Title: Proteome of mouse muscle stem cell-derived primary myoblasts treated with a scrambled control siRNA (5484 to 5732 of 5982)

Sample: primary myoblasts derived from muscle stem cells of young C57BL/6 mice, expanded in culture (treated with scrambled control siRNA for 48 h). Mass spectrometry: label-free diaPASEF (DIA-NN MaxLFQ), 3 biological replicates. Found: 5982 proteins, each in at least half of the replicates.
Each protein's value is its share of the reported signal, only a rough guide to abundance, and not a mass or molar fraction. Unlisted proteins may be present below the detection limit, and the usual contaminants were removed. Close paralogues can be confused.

• Zdhhc5 Palmitoyltransferase ZDHHC5  10 ppm
• Gli3 Transcriptional activator GLI3  10 ppm
• Rapsn 43 kDa receptor-associated protein of the synapse  10 ppm
• Znf687 Zinc finger protein 687  10 ppm
• Ubtd1 Ubiquitin domain-containing protein 1  10 ppm
• Setd6 N-lysine methyltransferase SETD6  10 ppm
• Zfp62 Zinc finger protein 62  10 ppm
• Pou2f1 POU domain, class 2, transcription factor 1  10 ppm
• Cep250 Centrosome-associated protein CEP250  10 ppm
• Naa16 N-alpha-acetyltransferase 16, NatA auxiliary subunit  10 ppm
• Lzts2 Leucine zipper putative tumor suppressor 2  10 ppm
• Aplp2 Amyloid beta precursor-like protein 2  10 ppm
• Ogfod1 Prolyl 3-hydroxylase OGFOD1  10 ppm
• Fbxo45 F-box/SPRY domain-containing protein 1  10 ppm
• Mypn Myopalladin  10 ppm
• Klhl20 Kelch-like protein 20  10 ppm
• Rnpc3 RNA-binding region-containing protein 3  10 ppm
• Wwox WW domain-containing oxidoreductase  10 ppm
• Cdkn2c Cyclin-dependent kinase 4 inhibitor C  10 ppm
• Gmpr GMP reductase 1  10 ppm
• Ap4s1 AP-4 complex subunit sigma-1  10 ppm
• Arl6ip6 ADP-ribosylation factor-like protein 6-interacting protein 6  10 ppm
• Bag4 BAG family molecular chaperone regulator 4  10 ppm
• Dvl1 Segment polarity protein dishevelled homolog DVL-1  10 ppm
• Tbc1d9b TBC1 domain family member 9B  10 ppm
• Popdc1 Popeye domain-containing protein 1  10 ppm
• Ddhd1 Phospholipase DDHD1  10 ppm
• Pten Phosphatidylinositol 3,4,5-trisphosphate 3-phosphatase and dual-specificity protein phosphatase PTEN  10 ppm
• Kat14 Cysteine-rich protein 2-binding protein  10 ppm
• F2r Proteinase-activated receptor 1  10 ppm
• Nol12 Nucleolar protein 12  10 ppm
• Med9 Mediator of RNA polymerase II transcription subunit 9  10 ppm
• Rmc1 Regulator of MON1-CCZ1 complex  10 ppm
• Flywch1 FLYWCH-type zinc finger-containing protein 1  10 ppm
• Lsp1 Lymphocyte-specific protein 1  10 ppm
• Hdhd5 Haloacid dehalogenase-like hydrolase domain-containing 5  10 ppm
• Slc33a1 Acetyl-coenzyme A transporter 1  10 ppm
• Max Protein max  10 ppm
• Pcf11 Pre-mRNA cleavage complex 2 protein Pcf11  10 ppm
• Dok7 Protein Dok-7  10 ppm
• Coq3 Ubiquinone biosynthesis O-methyltransferase, mitochondrial  10 ppm
• Synj2 Synaptojanin-2  10 ppm
• Wdsub1 WD repeat, SAM and U-box domain-containing protein 1  10 ppm
• Wdr54 WD repeat-containing protein 54  10 ppm
• Mtmr1 Phosphatidylinositol-3-phosphate phosphatase MTMR1  10 ppm
• Churc1 Protein Churchill  10 ppm
• Mex3b RNA-binding protein MEX3B  10 ppm
• Fosl2 Fos-related antigen 2  10 ppm
• Tmem63a Mechanosensitive cation channel TMEM63A  9.9 ppm
• Stk11 Serine/threonine-protein kinase STK11  9.9 ppm
• Gnao1 Guanine nucleotide-binding protein G(o) subunit alpha  9.9 ppm
• Ufsp1 Ufm1-specific protease 1  9.9 ppm
• Kdm5b Lysine-specific demethylase 5B  9.9 ppm
• Iba57 Iron-sulfur cluster assembly factor IBA57, mitochondrial  9.9 ppm
• Spryd7 SPRY domain-containing protein 7  9.9 ppm
• Jcad Junctional cadherin 5-associated protein  9.9 ppm
• Lrrc17 Leucine-rich repeat-containing protein 17  9.9 ppm
• Dhcr7 7-dehydrocholesterol reductase  9.9 ppm
• Sav1 Protein salvador homolog 1  9.9 ppm
• Ano1 Anoctamin-1  9.9 ppm
• Mzt2 Mitotic-spindle organizing protein 2  9.9 ppm
• Zfyve1 Zinc finger FYVE domain-containing protein 1  9.9 ppm
• Cdc42ep3 Cdc42 effector protein 3  9.8 ppm
• Il1rap Interleukin-1 receptor accessory protein  9.8 ppm
• Msh3 DNA mismatch repair protein Msh3  9.8 ppm
• Patz1 POZ (BTB) and AT hook-containing zinc finger 1  9.8 ppm
• Nktr NK-tumor recognition protein  9.8 ppm
• Coro6 Coronin-6  9.8 ppm
• Ero1a ERO1-like protein alpha  9.7 ppm
• Tgfb3 Transforming growth factor beta-3 proprotein  9.7 ppm
• Rlf Rearranged L-myc fusion sequence  9.7 ppm
• Socs2 Suppressor of cytokine signaling 2  9.7 ppm
• Higd1a HIG1 domain family member 1A, mitochondrial  9.7 ppm
• Otulin Ubiquitin thioesterase otulin  9.7 ppm
• Daglb Diacylglycerol lipase-beta  9.7 ppm
• Iqsec1 IQ motif and SEC7 domain-containing protein 1  9.6 ppm
• Tmem131 Transmembrane protein 131  9.6 ppm
• Zhx2 Zinc fingers and homeoboxes protein 2  9.6 ppm
• Kdelr1 ER lumen protein-retaining receptor 1  9.6 ppm
• Adam17 Disintegrin and metalloproteinase domain-containing protein 17  9.6 ppm
• Armt1 Damage-control phosphatase ARMT1  9.6 ppm
• Mafg Transcription factor MafG  9.6 ppm
• Ripk3 Receptor-interacting serine/threonine-protein kinase 3  9.6 ppm
• Lancl2 LanC-like protein 2  9.6 ppm
• Wdr83 WD repeat domain-containing protein 83  9.6 ppm
• Pole4 DNA polymerase epsilon subunit 4  9.6 ppm
• R3hdm1 R3H domain containing 1  9.5 ppm
• Chd3 DNA helicase  9.5 ppm
• Dennd2a DENN domain-containing protein 2A  9.5 ppm
• Tsc1 Hamartin  9.5 ppm
• Cabin1 Calcineurin binding protein 1  9.5 ppm
• Bmal1 Basic helix-loop-helix ARNT-like protein 1  9.5 ppm
• Nfatc1 Nuclear factor of activated T cells, cytoplasmic, calcineurin dependent 1  9.5 ppm
• Ppm1l Protein phosphatase 1L  9.4 ppm
• Scaper S phase cyclin A-associated protein in the ER  9.4 ppm
• Mcl1 Induced myeloid leukemia cell differentiation protein Mcl-1 homolog  9.4 ppm
• Xpc DNA repair protein complementing XP-C cells homolog  9.4 ppm
• Bcl9 B-cell CLL/lymphoma 9 protein  9.4 ppm
• Syne2 Nesprin-2  9.4 ppm
• 2410004B18Rik UPF0690 protein C1orf52 homolog  9.4 ppm
• Zim1 Zinc finger, imprinted 1  9.4 ppm
• Als2 Alsin  9.4 ppm
• Ddx55 ATP-dependent RNA helicase DDX55  9.4 ppm
• Fignl1 Fidgetin-like protein 1  9.3 ppm
• Kdm3a Lysine-specific demethylase 3A  9.3 ppm
• Irgm1 Immunity-related GTPase family M protein 1  9.3 ppm
• Nfrkb Nuclear factor related to kappa-B-binding protein  9.3 ppm
• Pex13 Peroxisomal membrane protein PEX13  9.3 ppm
• Wars2 Tryptophan--tRNA ligase, mitochondrial  9.2 ppm
• Lrrc8a Volume-regulated anion channel subunit LRRC8A  9.2 ppm
• Sirt4 NAD-dependent protein lipoamidase sirtuin-4, mitochondrial  9.2 ppm
• Cibar1 CBY1-interacting BAR domain-containing protein 1  9.2 ppm
• Pick1 PRKCA-binding protein  9.2 ppm
• BC004004 Bombesin receptor-activated protein C6orf89 homolog  9.2 ppm
• Dph7 Diphthine methyltransferase  9.2 ppm
• Nrp1 Neuropilin-1  9.2 ppm
• Plpp3 Phospholipid phosphatase 3  9.1 ppm
• Pdss2 All trans-polyprenyl-diphosphate synthase PDSS2  9.1 ppm
• Stk16 Serine/threonine-protein kinase 16  9.1 ppm
• Gemin2 Gem-associated protein 2  9.1 ppm
• Nefl Neurofilament light polypeptide  9.1 ppm
• Q9D9H8 Mitochondrial protein C2orf69 homolog  9.1 ppm
• Tnks Poly [ADP-ribose] polymerase tankyrase-1  9.1 ppm
• Bbs7 BBSome complex member BBS7  9.1 ppm
• Alkbh4 Alpha-ketoglutarate-dependent dioxygenase alkB homolog 4  9.1 ppm
• Fam135a Protein FAM135A  9 ppm
• Arhgap10 Rho GTPase-activating protein 10  9 ppm
• Ino80 Chromatin-remodeling ATPase INO80  9 ppm
• Foxo1 Forkhead box protein O1  9 ppm
• Rpusd1 RNA pseudouridylate synthase domain-containing protein 1  9 ppm
• Sass6 Spindle assembly abnormal protein 6 homolog  9 ppm
• Clcc1 Chloride channel CLIC-like protein 1  8.9 ppm
• Prkd3 Serine/threonine-protein kinase D3  8.9 ppm
• Il6st Interleukin-6 receptor subunit beta  8.9 ppm
• Rttn Rotatin  8.9 ppm
• Cbx2 Chromobox protein homolog 2  8.9 ppm
• Cav3 Caveolin-3  8.9 ppm
• Tom1l1 TOM1-like protein 1  8.8 ppm
• Rps6kc1 Ribosomal protein S6 kinase delta-1  8.8 ppm
• Rps6ka1 Ribosomal protein S6 kinase alpha-1  8.8 ppm
• Klhl21 Kelch-like protein 21  8.8 ppm
• Zfhx3 Zinc finger homeobox protein 3  8.8 ppm
• Letmd1 LETM1 domain-containing protein 1  8.8 ppm
• Wdtc1 WD and tetratricopeptide repeats protein 1  8.8 ppm
• Cyp4f16 Cytochrome P450 CYP4F16  8.8 ppm
• Pik3r1 Phosphatidylinositol 3-kinase regulatory subunit alpha  8.7 ppm
• Hus1 Checkpoint protein HUS1  8.7 ppm
• Myom1 Myomesin-1  8.7 ppm
• Triobp TRIO and F-actin-binding protein  8.7 ppm
• Cnnm3 Metal transporter CNNM3  8.7 ppm
• Ect2 Protein ECT2  8.7 ppm
• Efcab14 EF-hand calcium-binding domain-containing protein 14  8.7 ppm
• Spg11 Spatacsin  8.6 ppm
• Mgat4b Alpha-1,3-mannosyl-glycoprotein 4-beta-N-acetylglucosaminyltransferase B  8.6 ppm
• Nsmce3 Non-structural maintenance of chromosomes element 3 homolog  8.6 ppm
• Cbln4 Cerebellin-4  8.6 ppm
• Neo1 Neogenin  8.6 ppm
• Stk10 Serine/threonine-protein kinase 10  8.6 ppm
• Cadm1 Cell adhesion molecule 1  8.6 ppm
• Trit1 tRNA dimethylallyltransferase  8.6 ppm
• Cnnm4 Metal transporter CNNM4  8.6 ppm
• Rpusd3 Mitochondrial mRNA pseudouridine synthase Rpusd3  8.5 ppm
• Rbm12b2/Rbm12b1 RNA-binding protein 12B-B  8.5 ppm
• Tcf20 Transcription factor 20  8.5 ppm
• Pald1 Paladin  8.5 ppm
• Sec14l1 SEC14-like protein 1  8.5 ppm
• Tmem259 Transmembrane protein 259  8.5 ppm
• Ccny Cyclin-Y  8.5 ppm
• Frs2 Fibroblast growth factor receptor substrate 2  8.5 ppm
• Synj1 Synaptojanin-1  8.5 ppm
• Atp1a4 Sodium/potassium-transporting ATPase subunit alpha-4  8.4 ppm
• Pkp2 Plakophilin-2  8.4 ppm
• Men1 Menin  8.4 ppm
• Arl14ep ARL14 effector protein  8.4 ppm
• Akap7 A-kinase anchor protein 7 isoform gamma  8.4 ppm
• Mxra7 Matrix-remodeling-associated protein 7  8.4 ppm
• Ttc17 Tetratricopeptide repeat protein 17  8.4 ppm
• Dop1b Protein DOP1B  8.4 ppm
• Wdr45 WD repeat domain phosphoinositide-interacting protein 4  8.3 ppm
• B4galt7 Beta-1,4-galactosyltransferase 7  8.3 ppm
• Znf24 Zinc finger protein 24  8.3 ppm
• Adamts14 A disintegrin-like and metallopeptidase (Reprolysin type) with thrombospondin type 1 motif, 14  8.3 ppm
• Pask PAS domain-containing serine/threonine-protein kinase  8.3 ppm
• Hmgn1 Non-histone chromosomal protein HMG-14  8.3 ppm
• Myog Myogenin  8.3 ppm
• Znf740 Zinc finger protein 740  8.3 ppm
• Znf260 Zinc finger protein 260  8.3 ppm
• Gtf2h2 General transcription factor IIH subunit 2  8.3 ppm
• Eif4e3 Eukaryotic translation initiation factor 4E type 3  8.2 ppm
• Cpeb4/Cpeb2 Cytoplasmic polyadenylation element-binding protein 4  8.2 ppm
• Tacc1 Transforming acidic coiled-coil-containing protein 1  8.2 ppm
• Brf1 Transcription factor IIIB 90 kDa subunit  8.2 ppm
• Mlh1 DNA mismatch repair protein Mlh1  8.2 ppm
• Dock5 Dedicator of cytokinesis protein 5  8.1 ppm
• Gripap1 GRIP1-associated protein 1  8.1 ppm
• Recql ATP-dependent DNA helicase Q1  8.1 ppm
• Map2k7 Dual specificity mitogen-activated protein kinase kinase 7  8.1 ppm
• Nhsl3 NHS-like protein 3  8.1 ppm
• Crlf1 Cytokine receptor-like factor 1  8.1 ppm
• Fkbpl FK506-binding protein-like  8.1 ppm
• Mllt1 Myeloid/lymphoid or mixed-lineage leukemia  8 ppm
• Ttc13 Tetratricopeptide repeat domain 13  8 ppm
• Snx8 Sorting nexin-8  8 ppm
• Ccnl2 Cyclin-L2  8 ppm
• Smg7 Nonsense-mediated mRNA decay factor SMG7  8 ppm
• Cmip C-Maf-inducing protein  8 ppm
• Nid2 Nidogen-2  8 ppm
• Phf12 PHD finger protein 12  8 ppm
• Nsd3 Histone-lysine N-methyltransferase NSD3  8 ppm
• Arhgap28 Rho GTPase-activating protein 28  8 ppm
• Znf146 Zinc finger protein OZF  7.9 ppm
• Tubgcp5 Gamma-tubulin complex component 5  7.9 ppm
• Wrn Bifunctional 3'-5' exonuclease/ATP-dependent helicase WRN  7.9 ppm
• Hmmr Hyaluronan mediated motility receptor  7.9 ppm
• Phf2 Lysine-specific demethylase PHF2  7.9 ppm
• Zmynd11 Zinc finger MYND domain-containing protein 11  7.9 ppm
• Ccdc91 Coiled-coil domain-containing protein 91  7.8 ppm
• Pdgfd Platelet-derived growth factor D  7.8 ppm
• Kif5c Kinesin heavy chain isoform 5C  7.8 ppm
• Arfrp1 ADP-ribosylation factor-related protein 1  7.8 ppm
• Crtc1 CREB-regulated transcription coactivator 1  7.8 ppm
• Rif1 Telomere-associated protein RIF1  7.8 ppm
• Snx30 Sorting nexin-30  7.8 ppm
• Apbb2 Amyloid beta precursor protein binding family B member 2  7.8 ppm
• Gtpbp6 Putative GTP-binding protein 6  7.7 ppm
• Efr3a Protein EFR3 homolog A  7.7 ppm
• Kif14 Kinesin-like protein KIF14  7.7 ppm
• Rnf31 E3 ubiquitin-protein ligase RNF31  7.7 ppm
• Tgfbr3 Transforming growth factor beta receptor type 3  7.7 ppm
• Mboat7 Membrane-bound acylglycerophosphatidylinositol O-acyltransferase MBOAT7  7.7 ppm
• Kdm2b Lysine-specific demethylase 2B  7.7 ppm
• Yae1d1 Yae1 domain containing 1  7.7 ppm
• Spen Msx2-interacting protein  7.7 ppm
• Cxcl12 Stromal cell-derived factor 1  7.6 ppm
• Smpd1 Sphingomyelin phosphodiesterase  7.6 ppm
• Zfhx4 Zinc finger homeobox protein 4  7.6 ppm
• Lpin1 Phosphatidate phosphatase LPIN1  7.6 ppm
• Shprh E3 ubiquitin-protein ligase SHPRH  7.6 ppm
• Dnajc16 DnaJ homolog subfamily C member 16  7.6 ppm
• Orc1 Origin recognition complex subunit 1  7.6 ppm
• Uck1 Uridine-cytidine kinase 1  7.5 ppm
• Kdm4b Lysine-specific demethylase 4B  7.5 ppm
• Snapc3 snRNA-activating protein complex subunit 3  7.5 ppm
• Stat2 Signal transducer and activator of transcription 2  7.5 ppm
• Abcc5 ATP-binding cassette sub-family C member 5  7.5 ppm
• Chtf8 Chromosome transmission fidelity protein 8 homolog  7.5 ppm
• Cnot7 CCR4-NOT transcription complex subunit 7  7.5 ppm
• Sugp2 SURP and G-patch domain-containing protein 2  7.4 ppm
• Cpne4 Copine-4  7.4 ppm